Title: Ctnnbip1 (Beta-catenin-interacting protein 1), Mus musculus

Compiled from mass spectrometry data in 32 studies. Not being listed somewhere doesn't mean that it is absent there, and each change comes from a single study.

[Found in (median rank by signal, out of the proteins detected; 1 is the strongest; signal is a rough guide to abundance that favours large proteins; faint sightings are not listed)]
- neural progenitor cells; rank 1800 of 6300 (1 study)
- skeletal muscle; rank 2500 of 6500 (3 studies, 2400 to 4200)
- brain endothelial cells; rank 3000 of 5500 (1 study)
- heart; rank 3600 of 6600 (2 studies, 3400 to 3800)
- cardiac outflow tract; rank 3600 of 6200 (1 study)
- hippocampus; rank 3900 of 6800 (3 studies, 2300 to 4600)
- astrocytes; rank 3900 of 6800 (2 studies, 3500 to 4400)
- forebrain; rank 4200 of 7600 (1 study)
- hepatoma cells; rank 4500 of 8600 (1 study)
- NIH-3T3 cells; rank 4100 of 6800 (1 study)
- cerebral cortex; rank 4300 of 6800 (1 study)
- embryonic fibroblasts; rank 4800 of 8000 (2 studies, 4200 to 5400)
- cortex; rank 4500 of 6700 (1 study)
- lung; rank 5200 of 8800 (2 studies, 4900 to 5600)
- gonadal white adipocytes; rank 4900 of 7600 (1 study)
- cortical neurons; rank 4800 of 6900 (1 study)
- posterior presomitic mesoderm; rank 5100 of 7800 (1 study)
- brain; rank 5400 of 8100 (4 studies, 3700 to 6400)
- anterior presomitic mesoderm; rank 5300 of 7800 (1 study)
- thalamus; rank 5900 of 8800 (1 study)

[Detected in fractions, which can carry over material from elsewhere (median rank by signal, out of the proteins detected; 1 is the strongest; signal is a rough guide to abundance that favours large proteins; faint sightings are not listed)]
- cortical neuron soma, soma; rank 1100 of 5800 (1 study)

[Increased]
- zygotene vs leptotene spermatocytes — sorted male germ cells from mouse testis — 1.6-fold (n=3)

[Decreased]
- 48 h of epiblast-like cell induction vs untreated — mouse embryonic stem cells (E14TG2a) differentiated towards epiblast-like cells — 2.2-fold (n=4)
- RDEB vs wild type, 10 weeks old — forepaws of mice — 3-fold (n=3)
- 4 weeks vs 1 week of age — kidney of C57BL/6J mice — 1.7-fold (n=10)
- CpG vs mock — MutuDC dendritic cell line from mouse — 1.9-fold (n=3)
- 24 h 2D culture of primary hepatocytes vs whole liver — primary hepatocytes isolated from liver of adult male C57BL/6NTac mice and 2D-cultured vs liver of adult male C57BL/6NTac mice — quantified only in Liver (n=8)
- early pachytene vs zygotene spermatocytes — sorted male germ cells from mouse testis — 2-fold (n=3)